Proteome of human iPSC-derived cortical organoids from healthy control donors (1 to 372 of 1118)

Cortical organoids are three-dimensional cultures grown from induced pluripotent stem cells that mimic early development of the human cerebral cortex, containing neural progenitors and newly born neurons. These organoids come from healthy donors and serve as the reference for comparisons with organoids from people with deletion (Williams-Beuren syndrome) or duplication (7q11.23 microduplication syndrome) of the 7q11.23 region, which includes the transcription factor gene GTF2I.

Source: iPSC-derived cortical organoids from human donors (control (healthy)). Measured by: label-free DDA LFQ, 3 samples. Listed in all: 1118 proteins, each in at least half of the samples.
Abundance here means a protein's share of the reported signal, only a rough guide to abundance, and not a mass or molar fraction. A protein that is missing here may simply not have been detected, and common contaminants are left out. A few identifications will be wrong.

gene	name	abundance (%)
ACTG1	Actin, cytoplasmic 2	9.2
TUBA1A/TUBA3D/TUBA3C/…	Tubulin alpha-1A chain	5.6
TUBB2B	Tubulin beta-2B chain	3.9
H2BC21/H2BC3/H2BC17/…	Histone H2B type 2-E	3
HSP90AB1	Heat shock protein HSP 90-beta	2.3
VIM	Vimentin	2.1
H4C1	Histone H4	2
ENO1	Alpha-enolase	1.6
GAPDH	Glyceraldehyde-3-phosphate dehydrogenase	1.6
YWHAE	14-3-3 protein epsilon	1.5
CKB	Creatine kinase B-type	1.5
HSPA8	Heat shock cognate 71 kDa protein	1.5
EEF1A1/EEF1A1P5	Elongation factor 1-alpha 1	1.3
H2AC14/H2AC12/H2AJ/…	Histone H2A type 1-J	1.2
TUBB	Tubulin beta chain	1.2
H3-3A	Histone H3.3	1.1
TUBB4B	Tubulin beta-4B chain	1.1
TPI1	Triosephosphate isomerase	1
MARCKS	Myristoylated alanine-rich C-kinase substrate	0.95
H2AX/H2AC1	Histone H2AX	0.93
CRABP1	Cellular retinoic acid-binding protein 1	0.93
HSPD1	60 kDa heat shock protein, mitochondrial	0.89
YWHAZ	14-3-3 protein zeta/delta	0.87
HSP90AA1	Heat shock protein HSP 90-alpha	0.82
DPYSL2	Dihydropyrimidinase-related protein 2	0.78
PPIA	Peptidyl-prolyl cis-trans isomerase A	0.73
PKM	Pyruvate kinase PKM	0.71
H1-2	Histone H1.2	0.7
CFL1	Cofilin-1	0.66
TMSB4X	Thymosin beta-4	0.66
RPS27A	Ubiquitin-ribosomal protein eS31 fusion protein	0.63
TUBB3	Tubulin beta-3 chain	0.58
HSP90B1	Endoplasmin	0.57
PRDX2	Peroxiredoxin-2	0.57
NPM1	Nucleophosmin	0.56
HNRNPK	Heterogeneous nuclear ribonucleoprotein K	0.55
PGK1	Phosphoglycerate kinase 1	0.54
BASP1	Brain acid soluble protein 1	0.54
HNRNPA2B1	Heterogeneous nuclear ribonucleoproteins A2/B1	0.53
HSPA5	Endoplasmic reticulum chaperone BiP	0.53
ALDOA	Fructose-bisphosphate aldolase A	0.52
MAP1B	Microtubule-associated protein 1B	0.51
CANX	Calnexin	0.5
ACTC1/ACTA1/ACTA2/…	Actin, alpha cardiac muscle 1	0.49
NCL	Nucleolin	0.49
HSPA1B/HSPA1A	Heat shock 70 kDa protein 1B	0.45
LDHB	L-lactate dehydrogenase B chain	0.45
H1-5	Histone H1.5	0.43
HNRNPU	Heterogeneous nuclear ribonucleoprotein U	0.43
H2BC14/H2BC15/H2BC9/…	Histone H2B type 1-M	0.41
PDIA3	Protein disulfide-isomerase A3	0.4
CALM3/CALM2/CALM1	Calmodulin-3	0.4
ATP5F1B	ATP synthase F(1) complex subunit beta, mitochondrial	0.39
YWHAQ	14-3-3 protein theta	0.38
DPYSL3	Dihydropyrimidinase-related protein 3	0.37
UBA1	Ubiquitin-like modifier-activating enzyme 1	0.36
SET/SETSIP	Protein SET	0.35
UCHL1	Ubiquitin carboxyl-terminal hydrolase isozyme L1	0.34
GSTP1	Glutathione S-transferase P	0.32
PEBP1	Phosphatidylethanolamine-binding protein 1	0.32
PRDX1	Peroxiredoxin-1	0.3
ATP5F1A	ATP synthase F(1) complex subunit alpha, mitochondrial	0.29
NES	Nestin	0.28
YWHAG	14-3-3 protein gamma	0.26
HNRNPC	Heterogeneous nuclear ribonucleoprotein C	0.25
PGAM1	Phosphoglycerate mutase 1	0.25
LMNB1	Lamin-B1	0.25
EEF2	Elongation factor 2	0.24
DYNC1H1	Cytoplasmic dynein 1 heavy chain 1	0.24
STMN1	Stathmin	0.24
VCP	Transitional endoplasmic reticulum ATPase	0.23
ENO2	Gamma-enolase	0.23
P4HB	Protein disulfide-isomerase	0.22
PFN1	Profilin-1	0.22
MYH10	Myosin-10	0.21
NASP	Nuclear autoantigenic sperm protein	0.21
HNRNPH1	Heterogeneous nuclear ribonucleoprotein H	0.21
HNRNPA1/HNRNPA1L2/HNRNPA1L3	Heterogeneous nuclear ribonucleoprotein A1	0.21
ANXA5	Annexin A5	0.21
PDIA6	Protein disulfide-isomerase A6	0.21
MARCKSL1	MARCKS-related protein	0.21
HSPE1	10 kDa heat shock protein, mitochondrial	0.2
XRCC6	X-ray repair cross-complementing protein 6	0.19
MDH2	Malate dehydrogenase, mitochondrial	0.19
HNRNPD	Heterogeneous nuclear ribonucleoprotein D0	0.19
ANP32A	Acidic leucine-rich nuclear phosphoprotein 32 family member A	0.19
CALR	Calreticulin	0.19
RPLP2	Large ribosomal subunit protein P2	0.19
IGF2BP1	Insulin-like growth factor 2 mRNA-binding protein 1	0.18
GDI1	Rab GDP dissociation inhibitor alpha	0.18
VDAC1	Non-selective voltage-gated ion channel VDAC1	0.18
CRMP1	Dihydropyrimidinase-related protein 1	0.18
YWHAB	14-3-3 protein beta/alpha	0.18
RAN	GTP-binding nuclear protein Ran	0.17
PHGDH	D-3-phosphoglycerate dehydrogenase	0.17
HMGB1/HMGB1P1	High mobility group protein B1	0.16
PRDX6	Peroxiredoxin-6	0.16
HNRNPM	Heterogeneous nuclear ribonucleoprotein M	0.16
FSCN1	Fascin	0.16
CLTC	Clathrin heavy chain 1	0.16
PRKCSH	Glucosidase 2 subunit beta	0.15
CCT2	T-complex protein 1 subunit beta	0.14
XRCC5	X-ray repair cross-complementing protein 5	0.14
MATR3	Matrin-3	0.13
NAP1L1	Nucleosome assembly protein 1-like 1	0.13
DDX17	Probable ATP-dependent RNA helicase DDX17	0.13
NAP1L4	Nucleosome assembly protein 1-like 4	0.13
TRIM28	Transcription intermediary factor 1-beta	0.13
CLU	Clusterin	0.13
BANF1	Barrier-to-autointegration factor	0.13
CCT8	T-complex protein 1 subunit theta	0.13
IDH1	Isocitrate dehydrogenase [NADP] cytoplasmic	0.12
HSPA9	Stress-70 protein, mitochondrial	0.12
HNRNPA3	Heterogeneous nuclear ribonucleoprotein A3	0.12
PHB1	Prohibitin 1	0.12
PGRMC1	Membrane-associated progesterone receptor component 1	0.12
DKFZp686J1372	Epididymis luminal protein 189	0.11
EIF5A/EIF5AL1	Eukaryotic translation initiation factor 5A-1	0.11
GANAB	Neutral alpha-glucosidase AB	0.11
TMSB10	Thymosin beta-10	0.11
FLNA	Filamin-A	0.11
STIP1	Stress-induced-phosphoprotein 1	0.11
SRSF1	Serine/arginine-rich splicing factor 1	0.11
SPTAN1	Spectrin alpha chain, non-erythrocytic 1	0.11
MACROH2A1	Core histone macro-H2A.1	0.11
HMGB2	High mobility group protein B2	0.11
SFPQ	Splicing factor, proline- and glutamine-rich	0.11
RPS2	Small ribosomal subunit protein uS5	0.1
MIF	Macrophage migration inhibitory factor	0.1
MAP2	Microtubule-associated protein 2	0.1
HNRNPL	Heterogeneous nuclear ribonucleoprotein L	0.1
PTMA	Prothymosin alpha	0.1
PSAT1	Phosphoserine aminotransferase	0.1
KPNB1	Importin subunit beta-1	0.098
HSPA6	Heat shock 70 kDa protein 6	0.098
DBN1	Drebrin	0.097
TUBB2A	Tubulin beta-2A chain	0.096
DPYSL5	Dihydropyrimidinase-related protein 5	0.096
RPSA	Small ribosomal subunit protein uS2	0.094
GAP43	Neuromodulin	0.093
RCN1	Reticulocalbin-1	0.093
CCT5	T-complex protein 1 subunit epsilon	0.093
STMN2	Stathmin-2	0.092
CLIC1	Chloride intracellular channel protein 1	0.092
VDAC2	Non-selective voltage-gated ion channel VDAC2	0.092
CCT3	T-complex protein 1 subunit gamma	0.091
PDIA4	Protein disulfide-isomerase A4	0.09
CSE1L	Exportin-2	0.09
FABP7	Fatty acid-binding protein, brain	0.09
HSPA4	Heat shock 70 kDa protein 4	0.09
DHX9	ATP-dependent RNA helicase A	0.09
SRSF3	Serine/arginine-rich splicing factor 3	0.089
HNRNPH3	Heterogeneous nuclear ribonucleoprotein H3	0.087
SSB	Lupus La protein	0.087
ST13/ST13P5	Hsc70-interacting protein	0.086
CCT6A	T-complex protein 1 subunit zeta	0.085
PSAP	Prosaposin	0.084
H2AZ2/H2AZ1	Histone H2A.V	0.084
RPS25	Small ribosomal subunit protein eS25	0.083
SFN	14-3-3 protein sigma	0.082
CCT4	T-complex protein 1 subunit delta	0.082
TKT	Transketolase	0.081
H1-10	Histone H1.10	0.081
NME2/NME2P1	Nucleoside diphosphate kinase B	0.08
SERPINH1	Serpin H1	0.08
EIF4A1	Eukaryotic initiation factor 4A-I	0.08
YBX1	Y-box-binding protein 1	0.08
HYOU1	Hypoxia up-regulated protein 1	0.08
GNB1	Guanine nucleotide-binding protein G(I)/G(S)/G(T) subunit beta-1	0.078
TXN	Thioredoxin	0.078
PPP2R1A	Serine/threonine-protein phosphatase 2A 65 kDa regulatory subunit A alpha isoform	0.077
EEF1D	Elongation factor 1-delta	0.076
RPS3	Small ribosomal subunit protein uS3	0.074
TCP1	T-complex protein 1 subunit alpha	0.074
FKBP4	Peptidyl-prolyl cis-trans isomerase FKBP4	0.073
GLO1	Lactoylglutathione lyase	0.073
PGD	6-phosphogluconate dehydrogenase, decarboxylating	0.073
PTMS	Parathymosin	0.073
HNRNPR	Heterogeneous nuclear ribonucleoprotein R	0.072
ILF3	Interleukin enhancer-binding factor 3	0.072
RCN2	Reticulocalbin-2	0.072
PARK7	Parkinson disease protein 7	0.071
ARHGDIA	Rho GDP-dissociation inhibitor 1	0.07
PRKDC	DNA-dependent protein kinase catalytic subunit	0.069
RPL7	Large ribosomal subunit protein uL30	0.068
RANBP1	Ran-specific GTPase-activating protein	0.067
FUS	RNA-binding protein FUS	0.067
RPS8	Small ribosomal subunit protein eS8	0.066
PARP1	Poly [ADP-ribose] polymerase 1	0.066
KHSRP	Far upstream element-binding protein 2	0.066
ACAT2	Acetyl-CoA acetyltransferase, cytosolic	0.065
INA	Alpha-internexin	0.065
RPS9	Small ribosomal subunit protein uS4	0.063
NCAM1	Neural cell adhesion molecule 1	0.062
RPLP1	Large ribosomal subunit protein P1	0.062
UBE2N	Ubiquitin-conjugating enzyme E2 N	0.062
PSMA5	Proteasome subunit alpha type-5	0.061
ARF1/ARF3	ADP-ribosylation factor 1	0.06
IGF2BP3	Insulin-like growth factor 2 mRNA-binding protein 3	0.06
MYL6B	Myosin light chain 6B	0.059
CCT7	T-complex protein 1 subunit eta	0.059
CKAP4	Cytoskeleton-associated protein 4	0.059
PRDX3	Thioredoxin-dependent peroxide reductase, mitochondrial	0.059
SEPTIN2	Septin-2	0.058
TPM4	Tropomyosin alpha-4 chain	0.058
PPA1	Inorganic pyrophosphatase	0.058
TMSB15B/TMSB15A	Thymosin beta-15B	0.058
EEF1B2	Elongation factor 1-beta	0.058
ERH	Enhancer of rudimentary homolog	0.057
ATP5PD	ATP synthase peripheral stalk subunit d, mitochondrial	0.056
MSN	Moesin	0.056
RAB11B	Ras-related protein Rab-11B	0.056
SUB1	Activated RNA polymerase II transcriptional coactivator p15	0.056
AHCY	Adenosylhomocysteinase	0.056
EEF1G	Elongation factor 1-gamma	0.055
AARS1	Alanine--tRNA ligase, cytoplasmic	0.055
SOD1	Superoxide dismutase [Cu-Zn]	0.055
RBBP4	Histone-binding protein RBBP4	0.055
RUVBL2	RuvB-like 2	0.055
YARS1	Tyrosine--tRNA ligase, cytoplasmic	0.054
JPT1	Jupiter microtubule associated homolog 1	0.054
PCBP1	Poly(rC)-binding protein 1	0.054
DDAH2	Putative hydrolase DDAH2	0.054
HDGF	Hepatoma-derived growth factor	0.054
MYL6	Myosin light polypeptide 6	0.053
RPL6	Large ribosomal subunit protein eL6	0.053
FUBP1	Far upstream element-binding protein 1	0.053
MAP1LC3B/MAP1LC3B2	Microtubule-associated protein 1 light chain 3 beta	0.053
PRDX5	Peroxiredoxin-5, mitochondrial	0.052
MYL12B/MYL12A/MYL9	Myosin regulatory light chain 12B	0.052
RPS7	Small ribosomal subunit protein eS7	0.052
KIF5C	Kinesin heavy chain isoform 5C	0.051
PSMC3	26S proteasome regulatory subunit 6A	0.05
TUFM	Elongation factor Tu, mitochondrial	0.05
DDX39B	Spliceosome RNA helicase DDX39B	0.05
KHDRBS1	KH domain-containing, RNA-binding, signal transduction-associated protein 1	0.05
KRT8	Keratin, type II cytoskeletal 8	0.05
YWHAH	14-3-3 protein eta	0.049
PTGES3	Prostaglandin E synthase 3	0.049
LDHA	L-lactate dehydrogenase A chain	0.049
SCRN1	Secernin-1	0.049
IDH2	Isocitrate dehydrogenase [NADP], mitochondrial	0.048
FKBP3	Peptidyl-prolyl cis-trans isomerase FKBP3	0.048
PSMA7/PSMA8	Proteasome subunit alpha type-7	0.048
RPS20	Small ribosomal subunit protein uS10	0.048
ACTN4	Alpha-actinin-4	0.048
PAICS	Bifunctional phosphoribosylaminoimidazole carboxylase/phosphoribosylaminoimidazole succinocarboxamide synthetase	0.048
SHMT2	Serine hydroxymethyltransferase, mitochondrial	0.048
GNAI2	Guanine nucleotide-binding protein G(i) subunit alpha-2	0.048
FASN	Fatty acid synthase	0.048
IPO5	Importin-5	0.047
CBX5	Chromobox protein homolog 5	0.047
CAPZA1	F-actin-capping protein subunit alpha-1	0.047
OTUB1	Ubiquitin thioesterase OTUB1	0.046
RPN1	Dolichyl-diphosphooligosaccharide--protein glycosyltransferase subunit 1	0.046
ILF2	Interleukin enhancer-binding factor 2	0.046
RPL7A	Large ribosomal subunit protein eL8	0.045
HMGCS1	Hydroxymethylglutaryl-CoA synthase, cytoplasmic	0.045
KLC1	Kinesin light chain 1	0.045
RUVBL1	RuvB-like 1	0.045
CIRBP	Cold-inducible RNA-binding protein	0.045
RPL11	Large ribosomal subunit protein uL5	0.045
NONO	Non-POU domain-containing octamer-binding protein	0.045
USP5	Ubiquitin carboxyl-terminal hydrolase 5	0.044
GDI2	Rab GDP dissociation inhibitor beta	0.044
ALDH7A1	Alpha-aminoadipic semialdehyde dehydrogenase	0.044
RPS4X	Small ribosomal subunit protein eS4, X isoform	0.044
RPS16	Small ribosomal subunit protein uS9	0.043
CRABP2	Cellular retinoic acid-binding protein 2	0.043
RPL4	Large ribosomal subunit protein uL4	0.043
SARS1	Serine--tRNA ligase, cytoplasmic	0.042
PTBP1	Polypyrimidine tract-binding protein 1	0.042
RAD23B	UV excision repair protein RAD23 homolog B	0.042
NUTF2	Nuclear transport factor 2	0.042
FABP5	Fatty acid-binding protein 5	0.042
STOML2	Stomatin-like protein 2, mitochondrial	0.042
PSMA6	Proteasome subunit alpha type-6	0.042
SUMO2/SUMO4	Small ubiquitin-related modifier 2	0.042
TALDO1	Transaldolase	0.041
RPL18	Large ribosomal subunit protein eL18	0.041
RPLP0/RPLP0P6	Large ribosomal subunit protein uL10	0.041
APEX1	DNA repair nuclease/redox regulator APEX1	0.041
TBCB	Tubulin-folding cofactor B	0.041
CALU	Calumenin	0.041
RPS13	Small ribosomal subunit protein uS15	0.04
TMPO	Lamina-associated polypeptide 2, isoforms beta/gamma	0.04
DDX1	ATP-dependent RNA helicase DDX1	0.04
CAND1	Cullin-associated NEDD8-dissociated protein 1	0.04
LMNB2	Lamin-B2	0.04
ELAVL1	ELAV-like protein 1	0.039
PA2G4	Proliferation-associated protein 2G4	0.039
ACO2	Aconitate hydratase, mitochondrial	0.039
HSPH1	Heat shock protein 105 kDa	0.039
NEFM	Neurofilament medium polypeptide	0.039
SRSF9	Serine/arginine-rich splicing factor 9	0.038
RTN4	Reticulon-4	0.038
C1QBP	Complement component 1 Q subcomponent-binding protein, mitochondrial	0.038
DCTN2	Dynactin subunit 2	0.038
TBCA	Tubulin-specific chaperone A	0.038
MYH9	Myosin-9	0.037
UBE2V2	Ubiquitin-conjugating enzyme E2 variant 2	0.037
RBMX/RBMXL1	RNA-binding motif protein, X chromosome	0.037
ADH5	Alcohol dehydrogenase class-3	0.037
PCBP2	Poly(rC)-binding protein 2	0.036
RAB1A	Ras-related protein Rab-1A	0.036
GLOD4		0.036
SEPTIN7	Septin-7	0.036
NME1	Nucleoside diphosphate kinase A	0.036
PAFAH1B3	Platelet-activating factor acetylhydrolase IB subunit alpha1	0.036
ALYREF	THO complex subunit 4	0.036
HP1BP3	Heterochromatin protein 1-binding protein 3	0.036
ESD	S-formylglutathione hydrolase	0.035
NUMA1	Nuclear mitotic apparatus protein 1	0.035
GNG2	Guanine nucleotide-binding protein G(I)/G(S)/G(O) subunit gamma-2	0.035
SLC25A4	ADP/ATP translocase 1	0.035
PSMA3	Proteasome subunit alpha type-3	0.034
CYB5B	Cytochrome b5 type B	0.034
MDH1	Malate dehydrogenase, cytoplasmic	0.034
RPS3A	Small ribosomal subunit protein eS1	0.034
HSPB1	Heat shock protein beta-1	0.034
RTCB	RNA-splicing ligase RtcB homolog	0.034
DARS1	Aspartate--tRNA ligase, cytoplasmic	0.034
GARS1	Glycine--tRNA ligase	0.033
HNRNPAB	Heterogeneous nuclear ribonucleoprotein A/B	0.033
PCNA	Proliferating cell nuclear antigen	0.033
DCX	Doublecortin	0.033
M0QYT0	RRM domain-containing protein	0.033
GPI	Glucose-6-phosphate isomerase	0.033
CAP1	Adenylyl cyclase-associated protein 1	0.033
PFN2	Profilin	0.032
UBE2L3/UBE2L5	Ubiquitin-conjugating enzyme E2 L3	0.032
CNN3	Calponin-3	0.032
VAT1	Synaptic vesicle membrane protein VAT-1 homolog	0.032
RPS18	Small ribosomal subunit protein uS13	0.032
FTH1	Ferritin heavy chain	0.032
PEA15	Astrocytic phosphoprotein PEA-15	0.032
ANXA6	Annexin A6	0.032
HMGA2	High mobility group protein HMGI-C	0.032
KRT19	Keratin, type I cytoskeletal 19	0.031
MAPRE1	Microtubule-associated protein RP/EB family member 1	0.031
RACK1	Small ribosomal subunit protein RACK1	0.031
TUBA1B	Tubulin alpha-1B chain	0.031
RTN3	Reticulon-3	0.031
ATP5F1D	ATP synthase F(1) complex subunit delta, mitochondrial	0.031
RPL8	Large ribosomal subunit protein uL2	0.031
NIPSNAP1	Protein NipSnap homolog 1	0.03
SRSF4	Serine/arginine-rich splicing factor 4	0.03
RAB7A	Ras-related protein Rab-7a	0.03
PSMA2	Proteasome subunit alpha type-2	0.03
SYNCRIP	Heterogeneous nuclear ribonucleoprotein Q	0.03
VCL	Vinculin	0.03
TAGLN3	Transgelin-3	0.03
PABPC1/PABPC3	Polyadenylate-binding protein 1	0.03
HNRNPUL2	Heterogeneous nuclear ribonucleoprotein U-like protein 2	0.03
H1-0	Histone H1.0	0.03
SRI	Sorcin	0.029
SPTBN1	Spectrin beta chain, non-erythrocytic 1	0.029
AKR1A1	Aldo-keto reductase family 1 member A1	0.029
PAFAH1B2	Platelet-activating factor acetylhydrolase IB subunit alpha2	0.029
KIF5B	Kinesin-1 heavy chain	0.029
RPS19	Small ribosomal subunit protein eS19	0.029
ATP1A3	Sodium/potassium-transporting ATPase subunit alpha-3	0.029
SNU13	NHP2-like protein 1	0.029
PSMD1	26S proteasome non-ATPase regulatory subunit 1	0.029
SF3A1	Splicing factor 3A subunit 1	0.028
PHPT1	14 kDa phosphohistidine phosphatase	0.028
ERP29	Endoplasmic reticulum resident protein 29	0.028
SF3B3	Splicing factor 3B subunit 3	0.028
TARDBP	TAR DNA-binding protein 43	0.028
HINT1	Adenosine 5'-monophosphoramidase HINT1	0.028
SNRPD3	Small nuclear ribonucleoprotein Sm D3	0.028
RPS11	Small ribosomal subunit protein uS17	0.028

Alongside cytoskeletal, glycolytic and histone proteins, the most abundant rows include markers typical of developing neural tissue, such as vimentin (radial glial progenitors), CRABP1, creatine kinase B, and the neuronal proteins TUBB3, DPYSL2, MAP1B and BASP1. This mix fits organoids that contain both progenitors and young neurons and not a single cell type. Values are each protein's share of the total protein signal, not absolute amounts.